Title: Homo sapiens SPAG1 (Sperm-associated antigen 1) [Q07617]

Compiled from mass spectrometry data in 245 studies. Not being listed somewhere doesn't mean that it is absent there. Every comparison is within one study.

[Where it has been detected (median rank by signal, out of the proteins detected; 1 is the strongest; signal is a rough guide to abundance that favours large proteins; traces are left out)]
enteroids — no. 760 of 6300 (1 study)
testis — no. 880 of 5700 (1 study)
LM2 cells — no. 1000 of 7400 (1 study)
urothelial cells (Homo sapiens with BK polyomavirus) — no. 1200 of 7500 (1 study)
urothelial cells — no. 1200 of 7500 (1 study)
renal proximal tubular epithelial cells (Homo sapiens with BK polyomavirus) — no. 1300 of 7500 (1 study)
A549 cells (Homo sapiens with Simian adenovirus Y25 with Severe acute respiratory syndrome coronavirus 2) — no. 1300 of 6400 (1 study)
renal proximal tubular epithelial cells — no. 1400 of 7500 (1 study)
pancreatic stroma — no. 1600 of 5300 (1 study)
low-grade serous ovarian carcinoma cell lines — no. 1700 of 5500 (1 study)
cultured breast cell line — no. 1900 of 6900 (1 study)
SU.86.86 cells — no. 2100 of 7900 (1 study)
NCI-H1568 cells — no. 2100 of 7200 (1 study)
Panc 10.05 cells — no. 1900 of 5500 (1 study)
T24 cells — no. 2400 of 7700 (2 studies, 1300 to 3500)
luminal progenitor cells — no. 2100 of 5800 (1 study)
skeletal muscle — no. 2000 of 5100 (1 study)
nasal epithelium ALI culture — no. 1800 of 4300 (1 study)
HMy2.C1R cells — no. 2400 of 7700 (1 study)
low-grade serous ovarian cancer cells — no. 1700 of 3400 (1 study)
A549-ACE2 cells (Homo sapiens with Severe acute respiratory syndrome coronavirus 2) — no. 2300 of 6000 (2 studies, 2000 to 2500)
nasal epithelium ALI culture (Homo sapiens with Severe acute respiratory syndrome coronavirus 2) — no. 2000 of 4300 (1 study)
A549-ACE2 cells — no. 2300 of 6000 (2 studies, 2000 to 2600)
KYSE-270 cells — no. 2700 of 8300 (1 study)
KM12L4a cells — no. 2300 of 5600 (1 study)
GP2d cells — no. 2500 of 6200 (1 study)
K029A cells — no. 2600 of 6600 (1 study)
small airway — no. 1700 of 2600 (1 study)
honeycomb cyst airway — no. 2000 of 3500 (1 study)
SK-MEL-28 cells — no. 3400 of 11000 (1 study)
PEO1 cells — no. 2600 of 6300 (1 study)
organotypic epidermis — no. 2800 of 6700 (1 study)
RKO cells — no. 2800 of 6500 (6 studies, 1600 to 4400)
COR-L24 cells — no. 3200 of 8500 (1 study)
blood neutrophils — no. 2500 of 5000 (1 study)
KM12SM cells — no. 2900 of 6700 (1 study)
MDA-MB-468 cells — no. 3300 of 8800 (2 studies, 2200 to 4400)
MCF7 and T47D cells — no. 3100 of 7400 (1 study)
HPAC cells — no. 2800 of 6100 (1 study)
A549-ACE2 cells (Homo sapiens with Severe acute respiratory syndrome-related coronavirus) — no. 2700 of 5700 (1 study)
HFFF-TERT fibroblasts (Homo sapiens with Human betaherpesvirus 5) — no. 3200 of 7800 (1 study)
SNU-C5 cells (Homo sapiens with Escherichia coli) — no. 3500 of 9100 (1 study)
UM-UC-3 cells — no. 2600 of 5200 (1 study)
HaCaT cells (Homo sapiens with Human alphaherpesvirus 1) — no. 2800 of 5800 (1 study)
VL-17A cells — no. 2900 of 6100 (1 study)
mammary epithelial and breast cancer cell lines — no. 2400 of 4300 (1 study)
HMC3 cells — no. 3400 of 8100 (2 studies, 3200 to 3500)
osteosarcoma cells — no. 3200 of 7100 (1 study)
colorectal cancer organoid cells — no. 2100 of 3000 (1 study)
SNU-C5 cells — no. 3400 of 8000 (1 study)
THP-1 macrophages (Homo sapiens with Vaccinia virus) — no. 3200 of 7200 (1 study)
BT-474 cells — no. 3300 of 7300 (2 studies, 3200 to 3300)
Panc-1 cells — no. 3100 of 6600 (5 studies, 2200 to 4900)
A549 cells — no. 3400 of 7200 (14 studies, middle half 3000 to 3900)
THP-1 macrophages — no. 3400 of 7100 (1 study)
MDA-MB-231 cells — no. 3200 of 6300 (14 studies, middle half 2300 to 3800)
HaCaT cells — no. 3700 of 8400 (3 studies, 2700 to 4800)
1321N1 cells — no. 4200 of 11000 (1 study)
iPSC-derived astrocytes — no. 2900 of 5200 (1 study)
ERα-CALUX cells — no. 2800 of 4700 (1 study)
OVCAR-3 cells — no. 3800 of 8700 (2 studies, 3600 to 3900)
DLD-1 cells — no. 3800 of 8900 (3 studies, 2900 to 5100)
Hs 578T cells — no. 3000 of 5600 (2 studies, 2900 to 3200)
NCI-H2030 cells — no. 3000 of 5600 (2 studies, 1900 to 4200)
bronchial epithelial cells — no. 2800 of 4600 (2 studies, 1700 to 3800)
OVCAR-8 cells — no. 3400 of 6600 (1 study)
NCI-H929 cells — no. 3900 of 8500 (1 study)
A431 cells — no. 3700 of 8000 (2 studies, 3700 to 3800)
SK-OV-3 cells — no. 2600 of 3900 (1 study)
colorectal tumor — no. 3800 of 8000 (2 studies, 3000 to 4600)
bone marrow mesenchymal stem cells — no. 3600 of 7100 (1 study)
HCCLM3 cells — no. 3200 of 5800 (1 study)
giant cell tumor of bone cells — no. 3600 of 7000 (1 study)
BT-20 cells — no. 3800 of 8100 (1 study)
A549 cells (Homo sapiens with Influenza A virus) — no. 4000 of 8800 (2 studies, 3600 to 4400)
MCF10A cells — no. 3700 of 7400 (3 studies, 3000 to 4200)
EBC-1 cells — no. 3600 of 7100 (1 study)
placenta barrier model — no. 3600 of 7000 (1 study)
T47D cells — no. 3000 of 4800 (1 study)
kidney tubular epithelial cells — no. 4200 of 9200 (1 study)
NCI-H292 cells — no. 3400 of 6000 (1 study)
cervical squamous cell carcinoma cells — no. 3500 of 6300 (1 study)
MCF7 cells — no. 3800 of 7400 (12 studies, middle half 3300 to 5000)
hTERT RPE-1 cells — no. 3900 of 7800 (2 studies, 3100 to 4700)
HT-29 cells — no. 4000 of 8300 (4 studies, 2000 to 4800)
Caco-2 cells — no. 3700 of 7100 (2 studies, 2600 to 4900)
NCI-H660 cells — no. 4300 of 9500 (1 study)
PC-3 cells — no. 3800 of 7200 (4 studies, 3200 to 5800)
HepG2 cells — no. 3900 of 7700 (6 studies, 2400 to 5600)
D283 Med cells — no. 4400 of 9600 (1 study)
LS180 cells — no. 4700 of 11000 (1 study)
SCC13 cells — no. 3000 of 4400 (1 study)
DU145 cells — no. 3500 of 6200 (2 studies, 2900 to 4100)
cerebral organoids — no. 3500 of 6100 (1 study)
SNU-423 cells — no. 3700 of 6600 (1 study)
OV231 cells — no. 3900 of 7200 (1 study)
KM12C cells — no. 3800 of 6800 (1 study)
JJN-3 cells — no. 4200 of 8400 (1 study)
Hep3B2.1-7 cells — no. 3800 of 6600 (1 study)
SKOV3-IP1 cells — no. 3700 of 6300 (1 study)
HEK293 cells — no. 4100 of 7700 (8 studies, middle half 3000 to 4900)
tumor — no. 3700 of 6200 (1 study)
bladder cancer cell lines — no. 3300 of 4900 (1 study)
BT-549 cells — no. 4100 of 7500 (1 study)
pancreatic islets — no. 3200 of 4700 (1 study)
GAMG cells — no. 4000 of 7000 (2 studies, 3400 to 4600)
bronchial epithelial cells (Homo sapiens with Severe acute respiratory syndrome coronavirus 2) — no. 3500 of 5400 (1 study)
colon mucosa — no. 3400 of 4900 (1 study)
ARPE-19 cells — no. 4400 of 8300 (1 study)
LS1034 cells — no. 4400 of 7900 (1 study)
trophectoderm-like cells — no. 4600 of 8600 (1 study)
bronchial epithelial cells (Homo sapiens with Severe acute respiratory syndrome-related coronavirus) — no. 3600 of 5400 (1 study)
EGI-1 cells — no. 3800 of 5800 (1 study)
T-REx-293 cells — no. 4800 of 8900 (1 study)
prostate cancer cells — no. 4600 of 8400 (2 studies, 4200 to 5000)
iPSC-derived astrocytes (Homo sapiens with JC polyomavirus) — no. 4400 of 7600 (1 study)
HT-1080 cells — no. 4700 of 8500 (2 studies, 4300 to 5000)
Huh7 cells — no. 5000 of 9800 (3 studies, 3300 to 5600)
A375 cells — no. 4400 of 7400 (4 studies, 4100 to 5000)
HCT116 cells — no. 4400 of 7500 (10 studies, middle half 3900 to 4600)
U2OS cells — no. 4500 of 7600 (7 studies, 3700 to 5000)
HEK293T cells — no. 4600 of 7800 (9 studies, middle half 4100 to 5000)
Calu-3 cells (Homo sapiens with Severe acute respiratory syndrome coronavirus 2) — no. 4500 of 7400 (2 studies, 4000 to 5000)
RC-K8 cells — no. 4700 of 7800 (1 study)
glioma stem cells — no. 4400 of 7000 (1 study)
LPS141 cells — no. 4300 of 6600 (1 study)
cancer cell lines — no. 4400 of 6900 (2 studies, 4200 to 4700)
osteoblasts — no. 4500 of 7100 (1 study)
fibroblasts (Homo sapiens with human cytomegalovirus) — no. 4400 of 6600 (1 study)
Ramos cells — no. 4500 of 6800 (1 study)
AsPC-1 cells — no. 4400 of 6700 (1 study)
prefrontal cortex — no. 5000 of 8500 (1 study)
hepatic stellate cells — no. 4400 of 6400 (1 study)
cultured cancer cells — no. 5100 of 8300 (1 study)
OV81.2 cells — no. 4700 of 7200 (1 study)
glioblastoma cells — no. 5200 of 8700 (2 studies, 4500 to 5800)
1BR3-hTERT cells — no. 4800 of 7400 (1 study)
LNCaP cells — no. 4800 of 7400 (2 studies, 3900 to 5800)
TT cells — no. 5100 of 8100 (1 study)
SH-SY5Y cells — no. 5500 of 9400 (1 study)
melanoma cells — no. 4900 of 7400 (1 study)
Caco-2 cells (Homo sapiens with Severe acute respiratory syndrome coronavirus 2) — no. 4900 of 7400 (1 study)
MEL202 R625G-DEG cells — no. 5000 of 7900 (1 study)
A549-hACE2 cells (Homo sapiens with Severe acute respiratory syndrome coronavirus 2) — no. 4700 of 6700 (1 study)
lymphoma cell lines — no. 5400 of 9100 (1 study)
gastric cancer cell lines — no. 4900 of 7500 (1 study)
colon goblet cells — no. 4700 of 6800 (1 study)
pancreatic neuroendocrine neoplasm — no. 4800 of 7000 (1 study)
skin organoid epidermis — no. 4800 of 7100 (1 study)
white matter — no. 4800 of 6900 (1 study)
Flp-In T-REx 293 cells — no. 5300 of 8300 (1 study)
KBM-7 cells — no. 5000 of 7500 (1 study)
SW1990 cells — no. 4900 of 7000 (1 study)
A-498 cells — no. 5100 of 7400 (1 study)
Calu-3 cells — no. 5100 of 7400 (1 study)
SW1463 cells — no. 5500 of 8600 (1 study)
iPSC-derived neural cells — no. 5500 of 8300 (1 study)
Flp-In 293 cells — no. 5300 of 7700 (1 study)
induced pluripotent stem cells — no. 5400 of 7900 (1 study)
BLM cells — no. 5400 of 7700 (1 study)
Jurkat cells — no. 5400 of 7700 (3 studies, 3600 to 5800)
mammary xenograft tumor (Homo sapiens with Mus musculus) — no. 5600 of 8300 (1 study)
SEM cells — no. 5700 of 8100 (1 study)
head and neck squamous cell carcinoma tumor — no. 6400 of 9200 (1 study)

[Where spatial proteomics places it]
cytosol — U2OS cells

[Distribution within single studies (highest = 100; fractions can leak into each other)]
biliary tract cancer cell lines 100, upper aerodigestive tract cancer cell lines 90, pleura cancer cell lines 90, endometrium cancer cell lines 84, down to bone cancer cell lines 28
HCC1419 cells 100, HCC1143 cells 33, HCC38 cells 31, SUM149PT cells 27, down to MCF7 cells 18
HCC1937 cells 100, MDA-MB-468 cells 61, SUM185PE cells 55, MDA-MB-231 cells 53, down to HCC1599 cells 39
RKO cells 100, HT-29 cells 81, induced pluripotent stem cells 18
MOLT-16 cells 100, CCRF-SB cells 99, COG-LL-356h cells 97, SUP-B15 cells 57, down to PEER cells 10
SU.86.86 cells 100, KYSE-270 cells 59, COR-L24 cells 47, TT cells 13
CAL-33 cells 100, HEK293T cells 27, Jurkat cells 16, SK-N-AS cells 11
RPE1 cells 100, HCT116 cells 91, U2OS cells 84, HEK293T cells 49
A431 cells 100, NCI-H2030 cells 80, LPS141 cells 60, MCF7 cells 42, down to K562 cells 8
Panc 10.05 cells 100, HPAC cells 52, PANC-1 cells 39, AsPC-1 cells 18, down to MIA PaCa-2 cells 9
PH5CM-LTb1 cells 100, PH5CH-LTm cells 77, HLE cells 73, Hep3B cells 70, down to SNU-387 cells 18

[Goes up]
auranofin vs untreated control — human A375 melanoma cells — 2x (n=3)
CR-1-31-B (10 nM, 36 h) vs DMSO — human A375 melanoma cells — 1.6x (n=4)
osteogenic induction for 14 days vs growth medium (day 0), mock control cells — human ASC/TERT1 adipose-derived mesenchymal stem cells carrying an empty vector — 1.6x (n=3)
osteogenic induction for 14 days vs growth medium (day 0), control shRNA cells — human ASC/TERT1 adipose-derived mesenchymal stem cells carrying a control shRNA vector — quantified only in shCtrl day 14 (n=3)
SARS-CoV-2 infection vs mock — primary human brain astrocytes cultured from healthy cortical tissue — 1.3x (n=3)
HIV-1 and SARS-CoV-2 co-infection vs mock — primary human brain astrocytes cultured from healthy cortical tissue — 1.4x (n=3)
EBV infection (2 days) vs uninfected — primary B cells isolated from human peripheral blood and cultured — 2.1x (n=3)
EBV infection (4 days) vs uninfected — primary B cells isolated from human peripheral blood and cultured — 2.6x (n=3)
EBV infection (7 days) vs uninfected — primary B cells isolated from human peripheral blood and cultured — 2.3x (n=3)
EBV infection (14 days) vs uninfected — primary B cells isolated from human peripheral blood and cultured — 2.7x (n=3)
EBV infection (28 days) vs uninfected — primary B cells isolated from human peripheral blood and cultured — 3.1x (n=3)
embryoid body differentiation vs undifferentiated stem cells — embryoid bodies differentiated from human H9 embryonic stem cells vs human H9 embryonic stem cells — 1.4x (n=3)
embryoid body differentiation vs undifferentiated stem cells — embryoid bodies differentiated from human HS980 embryonic stem cells vs human HS980 embryonic stem cells — 1.8x (n=3)
5 µM FRB44 vs untreated — patient-derived GNS166 glioma stem cells cultured as adherent neural stem cell cultures — 1.6x (n=4)
BRG1 knockout after 8 months vs early time point — human HCT116 colorectal cancer cells — 1.6x (n=2)
PNPLA3-I148M vs wild-type PNPLA3 — human Hep3B hepatoma cells with endogenous PNPLA3 (HiBiT-tagged) — 1.3x (n=8)
induced hepatocytes vs iPSCs, both control — induced hepatocytes differentiated from human iPSCs in culture vs human induced pluripotent stem cells — quantified only in iHep control (n=5)
day 60 vs day 5 of maturation, wild type — human iPSC-derived cardiomyocytes — 8.3x (n=3)
day 17 of differentiation vs day 0 — human induced pluripotent stem cells differentiated into keratinocytes in culture — quantified only in Day 17 (n=5)
stimulation (anti-CD3/CD28, IL-12, IL-18, 18 h) vs IL-2 only — IL-2 expanded human MAIT cells isolated from blood and cultured — 1.9x (n=4)
STARD7 shRNA knockdown vs control shRNA — human MCF7 breast cancer cells — 1.7x (n=3)
long-term estrogen-deprived (LTED) cells in their own estrogen-free medium vs parental cells in normal medium — human MCF7 breast cancer cells — 1.6x (n=3)
long-term estrogen deprivation vs parental regular medium — human MCF7 breast cancer cells — 1.7x (n=3)
day 59 duct-like organoids vs day 13 pancreatic progenitors — pancreatic cells differentiated in vitro from human embryonic stem cell line HUES8 — 1.5x (n=3)
500 nM brequinar (7 days) vs DMSO — human PaTu-8902 pancreatic cancer cells — 1.4x (n=3)
5 uM brequinar (7 days) vs DMSO — human PaTu-8902 pancreatic cancer cells — 1.4x (n=3)
day 3 vs day 0 of neuronal induction, 2D culture — human ReNcell neural stem cells differentiated into neurons — 3.2x (n=2)
day 8 vs day 0 of neuronal induction, 2D culture — human ReNcell neural stem cells differentiated into neurons — 4.8x (n=2)
day 18 vs day 0 of neuronal induction, 2D culture — human ReNcell neural stem cells differentiated into neurons — 3.1x (n=2)
day 3 vs day 0 of neuronal induction, 3D culture — human ReNcell neural stem cells differentiated into neurons — 2.4x (n=2); this study has 2 more such comparisons
48 h after enzymatic dissociation vs undissociated monolayer — human induced pluripotent stem cell-derived retinal pigment epithelium monolayers — 1.5x (n=3)
rosiglitazone vs DMSO (4 days) — in vitro differentiated human SGBS adipocytes — 2.2x (n=4)
10 µM TBBPS vs DMSO (4 days) — in vitro differentiated human SGBS adipocytes — 1.9x (n=4)
10 µM TCBPS vs DMSO (4 days) — in vitro differentiated human SGBS adipocytes — 2x (n=4)
rosiglitazone vs DMSO (8 days) — in vitro differentiated human SGBS adipocytes — 2.3x (n=3); this study has 2 more such comparisons
FT671 vs DMSO, undifferentiated — human SH-SY5Y neuroblastoma cells — quantified only in Undiff FT671 (n=3)
SW620 vs SW480 cells — human SW620 colorectal adenocarcinoma cells vs human SW480 colorectal adenocarcinoma cells — 1.3x (n=3)

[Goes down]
6 Gy irradiation (48 h) vs untreated, in PBRM1 knockout cells — human 1BR3-hTERT immortalized fibroblasts — 1.3x (n=2)
22Rv1 prostate cancer cells vs benign RWPE-1 cells, both in MEM — human 22Rv1 prostate cancer cells vs human RWPE-1 benign prostate epithelial cells — 3.1x (n=3)
invasive carcinoma vs FOXJ1-negative epithelium — laser-microdissected epithelial cells from human fallopian tube lesions and high-grade serous carcinoma — 2.3x (n=6)
TGFB1 (10 ng/mL, 48 h) vs untreated — human HCCLM3 hepatocellular carcinoma cells — 1.8x (n=3)
CB039 (24 h) vs DMSO — human HCT-116 colon cancer cells — 1.6x (n=4)
CB093 (24 h) vs DMSO — human HCT-116 colon cancer cells — 1.5x (n=4)
indisulam (24 h) vs DMSO — human HCT116 cells — 1.7x (n=6)
acetaminophen vs DMSO vehicle — human HepG2 hepatoma cells — 2.2x (n=3)
differentiation day 2 (48 h) vs proliferating myoblasts (day -1) — immortalized human KM155C25 skeletal muscle satellite cells — 1.3x (n=3)
differentiation day 3 (72 h) vs proliferating myoblasts (day -1) — immortalized human KM155C25 skeletal muscle satellite cells — 1.7x (n=3)
differentiation day 4 (96 h) vs proliferating myoblasts (day -1) — immortalized human KM155C25 skeletal muscle satellite cells — 1.8x (n=3)
MALAT1 knockdown vs negative control — human LM3 hepatocellular carcinoma cells — quantified only in control (n=3)
LNCaP prostate cancer cells vs benign RWPE-1 cells, both in MEM — human LNCaP prostate cancer cells vs human RWPE-1 benign prostate epithelial cells — 3.6x (n=3)
NEDD4 siRNA knockdown vs control siRNA — human MDA-MB-231 breast cancer cells — 1.4x (n=3)
palbociclib (7 days) vs DMSO, serum-free medium for the last 24 h — human MDA-MB-231 breast cancer cells — 1.4x (n=3)
JPH203 vs untreated — human MIA PaCa-2 pancreatic cancer cells — 1.6x (n=3)
E14 (1 µM, 18 h) vs DMSO — human MM.1S multiple myeloma cells — 1.5x (n=4)
JNJ-64619178 plus indisulam (96 h) vs DMSO — human PSN1 pancreatic cancer cells — 1.6x (n=8)

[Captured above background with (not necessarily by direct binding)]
StcE E447D pull-down vs unenriched lysate — StcE E447D mucin pull-downs from human Capan-2 pancreatic cancer cell lysate vs human Capan-2 pancreatic cancer cell lysate — 28x (n=3)
RAF1 K375M-TurboID vs GFP-TurboID, both in full medium — streptavidin pull-downs of biotinylated proteins from human cells with doxycycline-inducible TurboID fusions — 8.2x (n=3)
RAF1 K375M-TurboID vs GFP-TurboID, both serum starved for 20 h — streptavidin pull-downs of biotinylated proteins from human cells with doxycycline-inducible TurboID fusions — 7.1x (n=3)
RAF1 catalytic domain-TurboID vs GFP-TurboID, both in full medium — streptavidin pull-downs of biotinylated proteins from human cells with doxycycline-inducible TurboID fusions — 5x (n=3)
PIH1D1 BioID vs EGFP BioID, with FBS — streptavidin pull-downs of BioID-labelled proteins from human Flp-In T-REx 293 cells — quantified only in PIH1D1 FBS (n=3)
Kir2.1 Δ314-315 mutant BioID vs transmembrane control BioID — BirA*-FLAG bait BioID streptavidin pull-downs from human Flp-In T-REx 293 cells — 5.1x (n=3)
PSMC2-BirA* pull-down vs BirA* alone — streptavidin pull-downs from human HEK293T (Flp-In T-REx 293) cells with tetracycline-induced expression of the biotin ligase BirA*, grown with biotin — 7.5x (n=4)

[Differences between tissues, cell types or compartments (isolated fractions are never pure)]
FOXJ1-positive vs FOXJ1-negative epithelium — laser-microdissected epithelial cells from human fallopian tube lesions and high-grade serous carcinoma — 3x higher (n=25)
HepG2 cells vs PH5CH hepatocytes — Homo sapiens — 2.5x lower (n=3)
HT-29 cells vs iPSCs — Homo sapiens — 4.5x higher (n=3)
100,000 g pellet vs 10,000 g pellet — extracellular vesicles from conditioned medium of human Jurkat cells — 2.8x higher (n=3)
RKO cells vs iPSCs — Homo sapiens — 5.5x higher (n=3)

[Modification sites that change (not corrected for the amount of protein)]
S418 phosphorylation (Q07617): MRTX1257 (24 h) vs DMSO — human NCI-H358 lung cancer cells — 1.5x lower (n=4)
S418 phosphorylation (Q07617): 10% serum (10 min) vs untreated — human HaCaT cells — 1.6x lower (n=4)
S418 phosphorylation (Q07617): DYRK1B-SFB overexpression (doxycycline, 36 h) vs DYRK1B control line — human RPE1 epithelial cells — 2.1x lower (n=2)
S418 phosphorylation (Q07617): DYRK1A(WT)-SFB overexpression vs parental — human RPE-1 retinal pigment epithelial cells — 1.3x lower (n=4)
S418 phosphorylation (Q07617): kinase-dead DYRK1A(K188R)-SFB vs wild-type DYRK1A-SFB overexpression — human RPE-1 retinal pigment epithelial cells — 1.4x higher (n=4)
S423 phosphorylation (Q07617): CT45 siRNA vs control siRNA, untreated — human 59M ovarian cancer cells — 1.6x lower (n=4)
S423 phosphorylation (Q07617): CT45 siRNA vs control siRNA, carboplatin — human 59M ovarian cancer cells — 2.1x lower (n=4)
S423 phosphorylation (Q07617): HBSS starvation (1 h) vs fed DMEM — human A549 cells — 1.9x higher (n=6)
S423 phosphorylation (Q07617): 30 min anti-IgM stimulation vs unstimulated, both with DMSO solvent — human BL-2 Burkitt lymphoma cells — 1.9x higher (n=2)
S423 phosphorylation (Q07617): glucagon vs vehicle — human hepatocellular carcinoma cells, phosphopeptide-enriched — 4.3x higher (n=4)
S423 phosphorylation (Q07617): USP7 inhibitor (4 h) vs untreated — human retinal pigment epithelial cells — 1.4x higher (n=2)
S423 phosphorylation (Q07617): DYRK1B-SFB overexpression (doxycycline, 36 h) vs DYRK1B control line — human RPE1 epithelial cells — 1.6x lower (n=2)